# Homo sapiens SLC11A2 – Natural resistance-associated macrophage protein 2

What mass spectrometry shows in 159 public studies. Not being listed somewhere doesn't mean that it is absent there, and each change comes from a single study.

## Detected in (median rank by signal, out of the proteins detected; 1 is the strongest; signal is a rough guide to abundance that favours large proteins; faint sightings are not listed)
intestinal organoid monolayers (Homo sapiens with microbial community) — #410 of 6300 (1 study)
3D intestinal model (Homo sapiens with Entamoeba histolytica) — #300 of 1200 (1 study)
3D intestinal model — #310 of 1100 (1 study)
thoracic aorta — #1200 of 6800 (1 study)
organotypic epidermis — #1400 of 6700 (1 study)
breast — #1500 of 7300 (1 study)
intestinal epithelial cell monolayers — #1600 of 5500 (1 study)
Caco-2 cells — #1400 of 3900 (2 studies, 1100 to 1700)
colon organoids — #2000 of 7400 (1 study)
uterine fluid — #1100 of 2400 (1 study)
choroid plexus organoids — #1900 of 6300 (1 study)
IMR-90 cells — #2200 of 7500 (1 study)
blood — #1600 of 3400 (1 study)
prostate cancer organoids — #2400 of 7100 (1 study)
skin organoid epidermis — #2500 of 7100 (1 study)
LS174T cells — #2300 of 6000 (1 study)
hESC-derived organoids — #2500 of 7200 (1 study)
Flp-In T-REx 293 cells — #2800 of 8300 (1 study)
sperm — #2700 of 6800 (2 studies, 2600 to 2900)
LNCaP cells — #3000 of 7800 (2 studies, 2800 to 3100)
articular chondrocytes — #2900 of 7200 (1 study)
iPSC-derived macrophages — #3400 of 9100 (1 study)
iPSC-derived cardiomyocytes — #3800 of 11000 (1 study)
blood outgrowth endothelial cells — #3400 of 8300 (1 study)
melanoma cells — #3300 of 7400 (1 study)
jejunal enterocytes — #3100 of 6200 (1 study)
OV231 cells — #3400 of 7200 (1 study)
aortic endothelial cells — #3700 of 8600 (1 study)
lung endothelial cells — #3700 of 8500 (1 study)
QBI-293 cells — #3400 of 7000 (1 study)
cardiac endothelial cells — #3800 of 8400 (1 study)
neural stem cells — #3800 of 8400 (2 studies, 3300 to 4300)
brain endothelial cells — #3900 of 8500 (1 study)
liver endothelial cells — #3900 of 8400 (1 study)
valve interstitial cells — #3700 of 7600 (1 study)
kidney endothelial cells — #4100 of 8500 (1 study)
COR-L24 cells — #4100 of 8500 (1 study)
U-87 MG cells — #3800 of 7400 (1 study)
SK-MEL-2 cells — #3600 of 6600 (1 study)
foreskin fibroblasts — #3200 of 5100 (2 studies, 1800 to 4600)
hepatic stellate cells — #3700 of 6400 (1 study)
retinal pigment epithelium — #3900 of 7100 (1 study)
gingival fibroblasts (Homo sapiens with Human alphaherpesvirus 1) — #3400 of 5200 (1 study)
DAOY cells — #3900 of 7000 (1 study)
HUVEC — #4300 of 8500 (1 study)
pancreatic cancer cells — #4000 of 7000 (2 studies, 3300 to 4600)
NCI-H660 cells — #4700 of 9500 (1 study)
PSN1 cells — #4500 of 8900 (1 study)
SH-SY5Y cells — #4200 of 7500 (2 studies, 2400 to 6000)
embryonic stem cells — #4400 of 8100 (2 studies, 3400 to 5400)
bronchial epithelial cells (Homo sapiens with Severe acute respiratory syndrome coronavirus 2) — #3600 of 5400 (1 study)
SW620 cells — #4000 of 6800 (1 study)
HepG2 cells — #4400 of 8000 (8 studies, middle half 3800 to 5100)
bronchial epithelial cells (Homo sapiens with Severe acute respiratory syndrome-related coronavirus) — #3600 of 5400 (1 study)
embryoid bodies — #4200 of 7200 (1 study)
ovarian tumor — #4400 of 7700 (2 studies, 3700 to 5100)
NCI-H2030 cells — #4000 of 6200 (1 study)
Huh7 cells — #4600 of 8600 (4 studies, 2100 to 7600)
MCF7 cells — #4500 of 7900 (6 studies, 3900 to 5000)
dermal fibroblasts — #4400 of 7500 (2 studies, 3000 to 5700)
prostate cancer cells — #5000 of 9600 (1 study)
induced pluripotent stem cells — #4500 of 7900 (7 studies, 430 to 5100)
colorectal tumor — #4600 of 8000 (2 studies, 4200 to 5000)
A549 cells — #4600 of 7800 (6 studies, 3600 to 6400)
H441 cells — #4600 of 7700 (2 studies, 4400 to 4900)
iPSC-derived cardiac cells — #4400 of 6800 (1 study)
endothelial colony forming cells — #4800 of 8300 (1 study)
Ishikawa cells — #4400 of 6800 (1 study)
A431 cells — #4800 of 8000 (2 studies, 4100 to 5400)
MCF10A cells — #4900 of 8300 (2 studies, 3800 to 6000)
TT cells — #4900 of 8100 (1 study)
Ewing sarcoma cells — #4700 of 7300 (1 study)
MDA-MB-468 cells — #5200 of 8800 (2 studies, 4300 to 6100)
Merkel cell carcinoma xenograft tumor (Homo sapiens with Mus musculus) — #5800 of 11000 (1 study)
K562 cells — #4900 of 7700 (5 studies, 4300 to 5300)
PC-3 cells — #4900 of 7600 (3 studies, 4200 to 5200)
iPSC-derived midbrain progenitor cells — #4600 of 6700 (1 study)
LPS141 cells — #4600 of 6600 (1 study)
A2780 cells — #4900 of 7300 (1 study)
OVCAR-3 cells — #4900 of 7300 (1 study)
HEK293 cells — #5000 of 7700 (7 studies, 200 to 7600)
iPSC-derived neurons — #5200 of 8200 (2 studies, 4900 to 5600)
SW1463 cells — #5400 of 8600 (1 study)
HAP1 cells — #4900 of 7100 (3 studies, 4500 to 5000)
SW480 cells — #5400 of 8500 (3 studies, 4400 to 5800)
Jurkat cells — #5200 of 8000 (2 studies, 4300 to 6100)
HEK293T cells — #5000 of 7200 (3 studies, 1800 to 6200)
trophectoderm-like cells — #5500 of 8600 (1 study)
HCT116 cells — #5500 of 8300 (1 study)
MIA PaCa-2 cells — #5600 of 8600 (1 study)
SU.86.86 cells — #5500 of 7900 (1 study)
MDA-MB-231 cells — #6300 of 9500 (2 studies, 6000 to 6700)
LS180 cells — #7000 of 11000 (1 study)

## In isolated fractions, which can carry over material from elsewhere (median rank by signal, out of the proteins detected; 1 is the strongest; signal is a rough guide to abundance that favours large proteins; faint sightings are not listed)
Caco-2 cells, extracellular vesicles — #66 of 1700 (1 study)
A549 cells, late endosomes (Homo sapiens with Influenza A virus) — #370 of 7200 (1 study)
urine, extracellular vesicles — #260 of 2200 (2 studies, 250 to 260)
A549 cells, early endosomes (Homo sapiens with Influenza A virus) — #670 of 7400 (1 study)
amniotic fluid, extracellular vesicles — #570 of 3400 (1 study)
HEK293T cells, lysosomes — #660 of 2700 (1 study)
ARPE-19 cells, late endosomes — #660 of 2400 (1 study)
IMR-5 cells, plasma membrane — #960 of 4500 (1 study)
Caco-2 cells, membranes — #740 of 2600 (1 study)
SK-N-BE(2)-C cells, plasma membrane — #1100 of 4900 (1 study)
NBL-S cells, plasma membrane — #1200 of 4800 (1 study)
SH-SY5Y cells, plasma membrane — #1200 of 4600 (1 study)
NB-EBC1 cells, plasma membrane — #1300 of 5000 (1 study)
NGP cells, plasma membrane — #1400 of 5500 (1 study)
engineered vascular tissue, soluble extract — #1900 of 8100 (1 study)
IMR-90 cells, soluble fraction — #1900 of 7100 (1 study)
engineered vascular tissue, ECM-enriched extract (guanidine) — #2200 of 7800 (1 study)

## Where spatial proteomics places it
cytosol (UniProt gives early endosome membrane and apical cell membrane) — A549 cells
plasma membrane — SGBS preadipocytes

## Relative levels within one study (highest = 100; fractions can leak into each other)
thyroid cancer cells 100, prostate cancer cell lines 70, central nervous system cancer cell lines 63, pleura cancer cell lines 52, down to haematopoietic and lymphoid cancer cell lines 18
hCMEC/D3 cells plasma membrane 100, hCMEC/D3 cells crude membranes 67, HBMEC/ciB cells plasma membrane 46, HBMEC/ciB cells crude membranes 21
T47D cells 100, SUM149PT cells 98, BT-20 cells 57, HCC38 cells 45, down to CAL-51 cells 23
HCC2157 cells 100, SUM185PE cells 87, HCC1599 cells 73, MDA-MB-468 cells 69, down to MDA-MB-453 cells 50
RS4;11 cells cell surface 100, REH cells cell surface 75, BEL-1 cells cell surface 73, EBV B lymphoblastoid cells cell surface 30, down to KOPN-8 cells cell surface 25
SK-MEL-3 cells 100, SK-MEL-1 cells 49, SH-4 cells 41, G-361 cells 39, down to RPMI-7951 cells 15
COR-L24 cells 100, TT cells 78, SU.86.86 cells 30
SK-MEL-2 cells 100, MCF7 cells 51, A431 cells 50, NCI-H2030 cells 40, down to SK-MEL-147 cells 16

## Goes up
3D culture vs 2D culture [human C3A hepatocellular carcinoma cells]: 2.2x (n=3)
differentiated cells vs stem cells [differentiated epithelial cells of human colon organoids grown in vitro vs stem cells of human colon organoids grown in vitro]: 7.7x (n=3)
goblet cells vs stem cells [goblet cells of human colon organoids grown in vitro vs stem cells of human colon organoids grown in vitro]: 3.6x (n=3)
1% O2 vs 20% O2 for 7 days [primary human coronary artery endothelial cells cultured for 7 days]: 3x (n=5)
cortical organoids (BrainPhys medium) vs undifferentiated iPSCs [10-week cortical organoids differentiated from human induced pluripotent stem cells vs human induced pluripotent stem cells (UCLiOO017-A-1 line)]: quantified only in BrainPhys organoid (n=3)
WEHI-092 (10 µM, 6 h) vs DMSO [human DLD-1 colorectal cancer cells]: 1.7x (n=5)
WEHI-092 (6 h) vs DMSO [human DLD-1 colorectal adenocarcinoma cells]: 1.7x (n=5)
HSV-1 infection 72 h vs 0 h [human gingival fibroblasts cultured in vitro]: 1.7x (n=3)
CB093 (24 h) vs DMSO [human HCT-116 colon cancer cells]: 1.9x (n=4)
iPSC 201B7 vs parental dermal fibroblasts [human induced pluripotent stem cells 201B7 vs human dermal fibroblasts HDF1388 in culture]: 1.5x (n=3)
2D monolayer vs 3D enteroid, both in organoid growth medium [human enteroid-derived intestinal epithelial cell monolayers vs human 3D intestinal enteroids]: 12x (n=3)
day 17 of differentiation vs day 0 [human induced pluripotent stem cells differentiated into keratinocytes in culture]: 2.9x (n=5)
day 4 of differentiation vs day 0 iPSCs [human Ff-I01 iPSCs differentiated into hepatocyte-like cells in 2D culture]: 1.6x (n=2)
day 9 of differentiation vs day 0 iPSCs [human Ff-I01 iPSCs differentiated into hepatocyte-like cells in 2D culture]: 2.2x (n=3)
day 11 of differentiation vs day 0 iPSCs [human Ff-I01 iPSCs differentiated into hepatocyte-like cells in 2D culture]: 2.6x (n=3)
day 13 of differentiation vs day 0 iPSCs [human Ff-I01 iPSCs differentiated into hepatocyte-like cells in 2D culture]: 3.3x (n=3); this study has 2 more such comparisons
basal-out suspension culture vs Matrigel culture, both in differentiation medium for 6 days [human jejunal enteroids derived from adult stem cells]: 37x (n=4)
apical-out suspension culture vs Matrigel culture, both in differentiation medium for 6 days [human jejunal enteroids derived from adult stem cells]: 29x (n=4)
pitavastatin (24 h) vs DMSO, in BRAF-inhibitor resistant cells [human K029A melanoma cells]: 1.5x (n=3)
compound T (48 h) vs DMSO [human LNCaP cells]: 1.7x (n=3)
STARD7 shRNA knockdown vs control shRNA [human MCF7 breast cancer cells]: 2.2x (n=3)
tamoxifen-resistant (TAMR) vs parental, both serum-starved and unstimulated [human MCF7 breast cancer cells]: 1.6x (n=3)
tamoxifen-resistant (TAMR) cells with 4-hydroxytamoxifen vs parental cells in normal medium [human MCF7 breast cancer cells]: 1.6x (n=3)
long-term estrogen deprivation vs parental regular medium [human MCF7 breast cancer cells]: 1.6x (n=3)
RMC-7977 (168 h) vs DMSO [human PANC-1 pancreatic cancer cells]: 1.8x (n=3)
hypoxia vs normoxia, both at pH 6.4 [human SW1222 colorectal cancer cells]: 2.1x (n=3)

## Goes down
gefitinib (48 h) vs untreated, both with control siRNA [human A431 epidermoid carcinoma cells]: 1.5x (n=3)
osteogenic induction for 14 days vs growth medium (day 0), mock control cells [human ASC/TERT1 adipose-derived mesenchymal stem cells carrying an empty vector]: 2.9x (n=3)
interferon gamma vs untreated [cultured human brain endothelial cells]: 1.6x (n=3)
NDUFB10 knockout vs wild type [human HEK293T cells]: 1.6x (n=3)
LYSET knockout vs wild type [lysosomes purified from human HEK293T cells]: 1.6x (n=3)
MARCHF6 knockout vs non-targeting control [human HEK293T cells]: 1.6x (n=3)
acetaminophen vs DMSO vehicle [human HepG2 hepatoma cells]: 1.5x (n=3)
iPSC-derived endothelial cells (day 21) vs undifferentiated iPSCs [human iPSC-derived endothelial cells vs human induced pluripotent stem cells]: 3.6x (n=3)
passage 0 vs day 17 of differentiation [human induced pluripotent stem cells differentiated into keratinocytes in culture]: 3x (n=5)
day 3 of neuronal differentiation vs undifferentiated iPSCs [human KOLF2.1J iPSCs differentiated into neurons in culture]: 2.5x (n=5)
day 7 of neuronal differentiation vs undifferentiated iPSCs [human KOLF2.1J iPSCs differentiated into neurons in culture]: 2.2x (n=5)
day 10 of neuronal differentiation vs undifferentiated iPSCs [human KOLF2.1J iPSCs differentiated into neurons in culture]: 2x (n=5)
day 14 of neuronal differentiation vs undifferentiated iPSCs [human KOLF2.1J iPSCs differentiated into neurons in culture]: 2.2x (n=5); this study has 2 more such comparisons
HSV-1 (MOI 1, 5 days) vs mock infection [human iPSC-derived (KOLF2.1J) neurons differentiated for 21 days]: 1.6x (n=3)
chronic BRAF-inhibitor resistant vs parental, both DMSO-treated [human K029A melanoma cells]: 4.7x (n=3)
ATP6V1E1 knockdown vs non-targeting control [lysosomes isolated by Lyso-IP from human K562 CRISPRi cells (total lysosomal extract)]: 1.4x (n=3)
CL1-5 cell line vs CL1-0 cell line [membrane proteins from human lung adenocarcinoma cell lines]: 2.6x (n=3)
EZH2 inhibitor vs DMSO [human OCI-Ly18 diffuse large B cell lymphoma cells]: 1.7x (n=4)
high-grade serous carcinoma vs endometrioid carcinoma [freshly frozen ovarian tumour tissue from patients]: 4.3x (n=10)
day 3 vs day 0 of neuronal induction, 3D culture [human ReNcell neural stem cells differentiated into neurons]: 1.3x (n=2)
day 8 vs day 0 of neuronal induction, 3D culture [human ReNcell neural stem cells differentiated into neurons]: 1.4x (n=2)
day 18 vs day 0 of neuronal induction, 3D culture [human ReNcell neural stem cells differentiated into neurons]: 1.7x (n=2)
12 h after enzymatic dissociation vs undissociated monolayer [human induced pluripotent stem cell-derived retinal pigment epithelium monolayers]: 1.4x (n=3)
48 h after enzymatic dissociation vs undissociated monolayer [human induced pluripotent stem cell-derived retinal pigment epithelium monolayers]: 1.5x (n=3)
rosiglitazone vs DMSO (8 days) [in vitro differentiated human SGBS adipocytes]: 1.8x (n=3)
10 µM TBBPS vs DMSO (8 days) [in vitro differentiated human SGBS adipocytes]: 1.6x (n=4)
10 µM TCBPS vs DMSO (8 days) [in vitro differentiated human SGBS adipocytes]: 1.9x (n=4)
retinoic acid in 10% FBS for 6 days vs undifferentiated [human SH-SY5Y neuroblastoma cells]: 1.5x (n=3)
retinoic acid then retinoic acid plus TPA in 10% FBS for 6 days vs undifferentiated [human SH-SY5Y neuroblastoma cells]: 1.5x (n=3)
retinoic acid in 3% FBS for 6 days vs undifferentiated [human SH-SY5Y neuroblastoma cells]: 1.5x (n=3)
retinoic acid then retinoic acid plus TPA in 3% FBS for 6 days vs undifferentiated [human SH-SY5Y neuroblastoma cells]: 1.6x (n=3)
temozolomide for 3 days vs untreated [human U251 glioblastoma cells under continuous temozolomide treatment]: 3.7x (n=5)
temozolomide for 6 days vs untreated [human U251 glioblastoma cells under continuous temozolomide treatment]: 4.2x (n=5)
temozolomide for 10 days vs untreated [human U251 glioblastoma cells under continuous temozolomide treatment]: 3.1x (n=5)
temozolomide for 13 days vs untreated [human U251 glioblastoma cells under continuous temozolomide treatment]: 2.1x (n=5)
TBXT-inhibiting DARPin D4 vs control DARPin E3_5, both with non-targeting sgRNA [human UM-Chor1 chordoma cells expressing Cas9]: 2.9x (n=3)
TBXT-inhibiting DARPin D4 vs control DARPin E3_5, both with IGFBP3 knockout [human UM-Chor1 chordoma cells expressing Cas9]: 2x (n=3)

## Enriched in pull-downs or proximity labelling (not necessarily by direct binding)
biotinylated glycoproteins vs non-biotinylated background, parental cells [cell surface of human 293T cells]: quantified only in PAR surface (n=4)
biotinylated glycoproteins vs non-biotinylated background, TECPR2 mutant cells [cell surface of human 293T cells]: quantified only in MUT surface (n=4)
lysosomal APEX2 (LAMP1) vs cytosolic APEX2 (NES) [streptavidin pull-downs of APEX2-biotinylated proteins from human HEK293T cells]: quantified only in LAMP1 (n=3)
late endosome/lysosome APEX2 (LAMTOR1) vs cytosolic APEX2 (NES) [streptavidin pull-downs of APEX2-biotinylated proteins from human HEK293T cells]: quantified only in LAMTOR1 (n=3)
E273T envelope pull-down vs control pull-down [anti-FLAG pull-downs from human Huh7 cells expressing FLAG-tagged dengue virus envelope protein]: quantified only in Huh7 E273T (n=3)

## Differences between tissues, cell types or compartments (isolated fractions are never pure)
late vs early endosomes, infected without amphotericin B [Homo sapiens A549 cells]: 2.3x higher (n=3)
density fraction 4 (endo-lysosomal-enriched EVs) vs fraction 1 (plasma membrane-enriched EVs) [extracellular vesicles isolated by density gradient from postmortem brain tissue of individuals with Alzheimer's disease]: 1.7x higher (n=8)
embryonic stem cells vs foreskin fibroblasts [Homo sapiens]: 1.8x lower (n=3)
HBMEC/ciB vs hCMEC/D3 plasma membrane [Homo sapiens plasma membrane]: 2.2x lower (n=3)
RS4;11 B-ALL cells vs EBV B lymphoblastoid cells [Homo sapiens cell surface]: 3.2x higher (n=3)